## Protein composition of the human hair shaft [1-211 of 633]

Human scalp hair shafts from donors of different ages were analysed, including hair that had been stored dry at room temperature for years to decades after collection. Hair was washed, its disulfide bonds reduced and alkylated in a detergent buffer, and it was digested with trypsin over several days. The study compares hair proteomes for forensic use, including identification of genetically variant peptides that reflect a donor's coding variants. The hair shaft is made of dead, cornified cells packed with keratin filaments and cross-linked by keratin-associated proteins.

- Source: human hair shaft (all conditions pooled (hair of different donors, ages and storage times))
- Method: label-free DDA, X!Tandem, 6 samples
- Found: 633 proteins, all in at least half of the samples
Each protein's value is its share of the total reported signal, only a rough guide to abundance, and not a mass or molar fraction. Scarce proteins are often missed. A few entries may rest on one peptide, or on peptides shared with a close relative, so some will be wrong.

- Keratin, type II cuticular Hb6 (KRT86)	88000 ppm
- Keratin, type II cuticular Hb1 (KRHB1_HUMAN)	81000 ppm
- Keratin, type I cuticular Ha1 (KRT31)	80000 ppm
- Keratin, type II cuticular Hb1 (KRT81)	77000 ppm
- Keratin, type I cuticular Ha3-I (KRT33A)	74000 ppm
- Keratin, type II cuticular Hb3 (KRT83)	71000 ppm
- Keratin, type II cuticular Hb3 (KRHB3_HUMAN)	69000 ppm
- Keratin, type II cuticular Hb5 (KRT85)	67000 ppm
- Keratin, type I cuticular Ha3-II (KRT33B)	65000 ppm
- no protein information available (ENSP00000459812)	56000 ppm
- Keratin, type I cuticular Ha4 (KRT34)	50000 ppm
- Keratin, type I cuticular Ha2 (KRT32)	21000 ppm
- ENSP00000452237	20000 ppm
- Keratin, type I cuticular Ha5 (KRT35)	17000 ppm
- Keratin, type I cuticular Ha6 (KRT36)	9700 ppm
- Keratin, type I cytoskeletal 40 (KRT40)	8800 ppm
- Keratin-associated protein 2-2 (KRTAP2-2)	8100 ppm
- Keratin, type I cuticular Ha8 (KRT38)	7300 ppm
- Keratin, type II cuticular Hb2 (KRT82)	7000 ppm
- Keratin, type II cuticular Hb2 (KRHB2_HUMAN)	7000 ppm
- Keratin-associated protein 2-3 (KRTAP2-3)	5400 ppm, seen in 4 of 6
- Keratin-associated protein 9-9 (KRTAP9-9)	4300 ppm
- Keratin-associated protein 9-2 (KRTAP9-2)	4200 ppm
- Keratin-associated protein 9-3 (KRTAP9-3)	3800 ppm
- Keratin-associated protein 9-8 (KRTAP9-8)	3700 ppm
- no protein information available (ENSP00000484433)	3600 ppm, seen in 5 of 6
- no protein information available (ENSP00000484247)	3400 ppm
- Keratin-associated protein 9-7 (KRTAP9-7)	2900 ppm
- Keratin-associated protein 3-1 (KRTAP3-1)	2800 ppm
- Keratin-associated protein 9-4 (KRTAP9-4)	2600 ppm
- Keratin, type I cuticular Ha7 (KRT37)	2600 ppm
- Keratin, type II cuticular Hb4 (KRT84)	2400 ppm
- Keratin-associated protein 1-1 (KRTAP1-1)	2100 ppm
- Keratin-associated protein 1-3 (KRTAP1-3)	2100 ppm
- Keratin-associated protein 9-1 (KRTAP9-1)	1900 ppm
- ENSP00000466465	1700 ppm, seen in 3 of 6
- Keratin, type II cytoskeletal 75 (KRT75)	1700 ppm
- Keratin-associated protein 3-2 (KRTAP3-2)	1500 ppm
- Keratin-associated protein 9-6 (KRTAP9-6)	1500 ppm
- Keratin-associated protein 3-3 (KRTAP3-3)	1500 ppm
- V-set and immunoglobulin domain-containing protein 8 (VSIG8)	1400 ppm
- Keratin-associated protein 16-1 (KRTAP16-1)	1300 ppm
- Keratin-associated protein 10-6 (KRTAP10-6)	1300 ppm
- Keratin-associated protein 4-11 (KRTAP4-11)	1300 ppm, seen in 3 of 6
- Keratin-associated protein 4-3 (KRTAP4-3)	1100 ppm
- Keratin, type II cytoskeletal 79 (KRT79)	1100 ppm
- Keratin, type II cytoskeletal 6A (KRT6A)	1100 ppm
- Keratin, type II cytoskeletal 5 (KRT5)	1100 ppm, seen in 5 of 6
- no protein information available (ENSP00000482629)	1000 ppm
- Keratin, type I cytoskeletal 19 (KRT19)	990 ppm
- Keratin-associated protein 10-12 (KRTAP10-12)	980 ppm, seen in 5 of 6
- Keratin, type II cytoskeletal 3 (KRT3)	910 ppm, seen in 5 of 6
- Keratin, type I cytoskeletal 14 (KRT14)	880 ppm
- Keratin, type I cytoskeletal 24 (KRT24)	870 ppm
- Keratin-associated protein 1-5 (KRTAP1-5)	860 ppm, seen in 5 of 6
- Keratin, type I cytoskeletal 39 (KRT39)	840 ppm
- no protein information available (ENSP00000489312)	800 ppm
- GFAP:p , glial fibrillary acidic protein (ENSP00000253408)	770 ppm, seen in 4 of 6
- Histone H2B type 1-N (H2BC15)	750 ppm
- Keratin-associated protein 10-11 (KRTAP10-11)	730 ppm, seen in 3 of 6
- Desmoplakin (DSP)	720 ppm
- Histone H2B type 2-E (H2BC21)	720 ppm
- Keratin, type II cytoskeletal 72 (KRT72)	620 ppm
- Keratin, type I cytoskeletal 10 (KRT10)	620 ppm, seen in 4 of 6
- Histone H4 (H4C1)	580 ppm
- no protein information available (ENSP00000490023)	560 ppm, seen in 3 of 6
- Keratin-associated protein 4-4 (KRTAP4-4)	560 ppm
- Glutamyl-tRNA(Gln) amidotransferase subunit B, mitochondrial (GATB)	540 ppm
- Protein S100-A3 (S100A3)	520 ppm
- Keratin-associated protein 11-1 (KRTAP11-1)	500 ppm
- KRT18:p , keratin 18, type I (ENSP00000447278)	470 ppm, seen in 3 of 6
- Keratin, type I cytoskeletal 17 (KRT17)	420 ppm, seen in 3 of 6
- Keratin-associated protein 10-9 (KRTAP10-9)	410 ppm, seen in 4 of 6
- Junction plakoglobin (JUP)	400 ppm
- Keratin-associated protein 10-8 (KRTAP10-8)	400 ppm, seen in 3 of 6
- Methanethiol oxidase (SELENBP1)	370 ppm
- Histone H2B type 1-A (H2BC1)	350 ppm, seen in 4 of 6
- Keratin-associated protein 10-10 (KRTAP10-10)	320 ppm
- 14-3-3 protein sigma (SFN)	280 ppm
- Desmoglein-4 (DSG4)	260 ppm
- Histone H2A type 2-A (H2AC18)	250 ppm, seen in 5 of 6
- Ryanodine receptor 1 (RYR1)	250 ppm
- Calmodulin-like protein 3 (CALML3)	250 ppm
- Histone H3.1 (H3C1)	220 ppm, seen in 5 of 6
- Ferroxidase HEPHL1 (HEPHL1)	210 ppm
- Keratin-associated protein 24-1 (KRTAP24-1)	190 ppm
- Plakophilin-1 (PKP1)	190 ppm
- Histone H3.1t (H3-4)	180 ppm, seen in 5 of 6
- Histone H3-7 (H3-7)	160 ppm
- Glyceraldehyde-3-phosphate dehydrogenase (GAPDH)	160 ppm
- TUBA1C:p , tubulin, alpha 1c (ENSP00000443475)	150 ppm
- Histone H2A type 1-A (H2AC1)	140 ppm, seen in 5 of 6
- Galectin-3 (LGALS3)	140 ppm
- Histone H2A type 1-C (H2AC6)	130 ppm, seen in 3 of 6
- Histone H2A type 3 (H2AC25)	130 ppm, seen in 3 of 6
- ENSP00000434977	120 ppm
- ACTG1:p , actin gamma 1 (ENSP00000331514)	120 ppm
- Calcium homeostasis modulator protein 4 (CALHM4)	120 ppm
- no protein information available (ENSP00000488996)	110 ppm
- Protein-glutamine gamma-glutamyltransferase E (TGM3)	110 ppm
- 14-3-3 protein epsilon (YWHAE)	100 ppm
- Heat shock-related 70 kDa protein 2 (HSPA2)	100 ppm
- Dynein regulatory complex protein 11 (IQCA1)	100 ppm
- ENSP00000406222	99 ppm, seen in 3 of 6
- 14-3-3 protein zeta/delta (YWHAZ)	92 ppm
- 14-3-3 protein theta (YWHAQ)	91 ppm
- 14-3-3 protein beta/alpha (YWHAB)	90 ppm
- Leucine-rich repeat-containing protein 15 (LRRC15)	88 ppm
- Zinc finger protein 688 (ZNF688)	86 ppm, seen in 3 of 6
- Dual specificity protein phosphatase 14 (DUSP14)	85 ppm
- Heat shock cognate 71 kDa protein (HSPA8)	83 ppm
- Seizure protein 6 homolog (SEZ6)	74 ppm
- Tubulin beta-4B chain (TUBB4B)	74 ppm, seen in 5 of 6
- ENSP00000405908	74 ppm, seen in 5 of 6
- Histone H2AX (H2AX)	73 ppm, seen in 3 of 6
- Cytosol aminopeptidase (LAP3)	73 ppm
- Elongation factor 1-alpha 1 (EEF1A1)	72 ppm
- Ubiquitin-ribosomal protein eS31 fusion protein (RPS27A)	71 ppm
- Tubulin beta-2B chain (TUBB2B)	69 ppm, seen in 4 of 6
- Tubulin alpha-1B chain (TUBA1B)	68 ppm
- Lamin-B2 (LMNB2)	67 ppm
- ENSP00000411226	67 ppm, seen in 4 of 6
- Bleomycin hydrolase (BLMH)	64 ppm
- Tubulin alpha-4A chain (TUBA4A)	62 ppm
- Peroxiredoxin-6 (PRDX6)	62 ppm
- TUBB3:p , tubulin, beta 3 class III [ Source: HGNC 20772 ] (ENSP00000451560)	61 ppm
- Annexin A2 (ANXA2)	59 ppm
- Prelamin-A/C (LMNA)	57 ppm, seen in 5 of 6
- Serpin B5 (SERPINB5)	57 ppm
- Cysteine/serine-rich nuclear protein 1 (CSRNP1)	57 ppm
- Histone-lysine N-methyltransferase 2C (KMT2C)	52 ppm
- Vinculin (VCL)	51 ppm, seen in 3 of 6
- Catenin beta-1 (CTNNB1)	51 ppm, seen in 3 of 6
- Galectin-7 (LGALS7)	49 ppm
- Heat shock 70 kDa protein 6 (HSPA6)	49 ppm
- Large ribosomal subunit protein uL4 (RPL4)	47 ppm, seen in 5 of 6
- 14-3-3 protein gamma (YWHAG)	46 ppm, seen in 3 of 6
- ENSP00000431641	45 ppm
- Elongation factor 2 (EEF2)	43 ppm
- Beta-hexosaminidase subunit beta (HEXB)	43 ppm
- ENSP00000385609	43 ppm
- Lysozyme g-like protein 2 (LYG2)	43 ppm
- Histone H1.5 (H1-5)	41 ppm
- Tripartite motif-containing protein 29 (TRIM29)	39 ppm
- Uncharacterized protein C3orf62 (C3orf62)	39 ppm, seen in 5 of 6
- Endoplasmic reticulum chaperone BiP (HSPA5)	39 ppm
- G-protein coupled receptor family C group 5 member D (GPRC5D)	38 ppm
- VDAC2:p , voltage-dependent anion channel 2 (ENSP00000298468)	37 ppm
- POTE ankyrin domain family member E (POTEE)	36 ppm, seen in 5 of 6
- ENSP00000440469	36 ppm
- Peptidyl-prolyl cis-trans isomerase A (PPIA)	35 ppm
- Plakophilin-3 (PKP3)	35 ppm
- E3 ubiquitin-protein ligase UBR4 (UBR4)	34 ppm
- ENSP00000340554	34 ppm, seen in 4 of 6
- Transforming growth factor beta activator LRRC32 (LRRC32)	34 ppm
- Lamin-B1 (LMNB1)	34 ppm, seen in 3 of 6
- ENSP00000457610	33 ppm, seen in 4 of 6
- Transmembrane glycoprotein NMB (GPNMB)	30 ppm
- ENSP00000432703	30 ppm
- 1-phosphatidylinositol 4,5-bisphosphate phosphodiesterase delta-1 (PLCD1)	29 ppm
- POTE ankyrin domain family member F (POTEF)	29 ppm, seen in 4 of 6
- Lysosome-associated membrane glycoprotein 1 (LAMP1)	28 ppm
- Keratin, type II cytoskeletal 80 (KRT80)	28 ppm
- Calmodulin-2 (CALM2)	27 ppm
- Histone H1.2 (H1-2)	27 ppm, seen in 4 of 6
- Keratin-associated protein 13-2 (KRTAP13-2)	26 ppm
- ATP synthase F(1) complex subunit alpha, mitochondrial (ATP5F1A)	26 ppm
- L-lactate dehydrogenase B chain (LDHB)	26 ppm, seen in 5 of 6
- Heat shock protein HSP 90-alpha (HSP90AA1)	26 ppm
- ATP synthase F(1) complex subunit beta, mitochondrial (ATP5F1B)	26 ppm, seen in 3 of 6
- Beta-actin-like protein 2 (ACTBL2)	26 ppm, seen in 5 of 6
- Guanine nucleotide-binding protein subunit beta-4 (GNB4)	25 ppm, seen in 5 of 6
- Triosephosphate isomerase (TPI1)	24 ppm
- Tolloid-like protein 2 (TLL2)	23 ppm
- Retrotransposon Gag-like protein 5 (RTL5)	23 ppm
- Malate dehydrogenase, mitochondrial (MDH2)	23 ppm, seen in 5 of 6
- ADP/ATP translocase 2 (SLC25A5)	22 ppm, seen in 5 of 6
- Fatty acid-binding protein, adipocyte (FABP4)	21 ppm
- Protein-arginine deiminase type-3 (PADI3)	21 ppm
- Heat shock protein beta-1 (HSPB1)	20 ppm
- Alpha-enolase (ENO1)	20 ppm
- Titin (TTN)	19 ppm, seen in 4 of 6
- Fatty acid-binding protein 5 (FABP5)	19 ppm
- Cathepsin D (CTSD)	19 ppm, seen in 5 of 6
- LRRC7:p , leucine rich repeat containing 7 [ Source: HGNC 18531 ] (ENSP00000309245)	19 ppm, seen in 3 of 6
- Tubulin alpha-3E chain (TUBA3E)	19 ppm, seen in 3 of 6
- Sialidase-2 (NEU2)	18 ppm
- Protein-glutamine gamma-glutamyltransferase K (TGM1)	18 ppm
- Beta/gamma crystallin domain-containing protein 1 (CRYBG1)	17 ppm, seen in 5 of 6
- Nck-associated protein 1 (NCKAP1)	16 ppm, seen in 4 of 6
- Reticulon-3 (RTN3)	16 ppm
- Polyadenylate-binding protein 1 (PABPC1)	16 ppm
- Core histone macro-H2A.1 (MACROH2A1)	16 ppm, seen in 5 of 6
- 5'-3' exonuclease PLD3 (PLD3)	16 ppm
- Keratin-associated protein 5-2 (KRTAP5-2)	16 ppm
- Keratin-associated protein 5-1 (KRTAP5-1)	16 ppm
- Collagen and calcium-binding EGF domain-containing protein 1 (CCBE1)	16 ppm
- no protein information available (ENSP00000485256)	15 ppm
- Thioredoxin reductase 1, cytoplasmic (TXNRD1)	15 ppm
- Eukaryotic initiation factor 4A-I (EIF4A1)	15 ppm
- Basic helix-loop-helix domain-containing protein USF3 (USF3)	14 ppm
- Thioredoxin (TXN)	14 ppm
- Chromodomain Y-like protein (CDYL)	13 ppm
- Aldehyde dehydrogenase, mitochondrial (ALDH2)	13 ppm
- L-lactate dehydrogenase A chain (LDHA)	13 ppm
- ENSP00000418126	13 ppm, seen in 4 of 6
- Fatty acid synthase (FASN)	13 ppm, seen in 5 of 6
- CSNK1D:p , casein kinase 1, delta [ Source: HGNC 2452 ] (ENSP00000381531)	13 ppm, seen in 5 of 6
- Keratin-associated protein 13-1 (KRTAP13-1)	13 ppm, seen in 3 of 6
- Prostatic acid phosphatase (ACP3)	13 ppm
- Heat shock protein 75 kDa, mitochondrial (TRAP1)	13 ppm

The top of the list is made up of the hard hair (trichocyte) keratins of both types, such as KRT86, KRT81, KRT83, KRT85, KRT31, KRT33A/B and KRT34. Below them sit the cysteine-rich keratin-associated proteins of the KRTAP2, KRTAP3 and KRTAP9 families, which form the matrix between keratin filaments. Proteins from the living cells that made the hair, such as histone H3, lamin A/C and ATP synthase, appear only at trace levels, as expected in a cornified structure.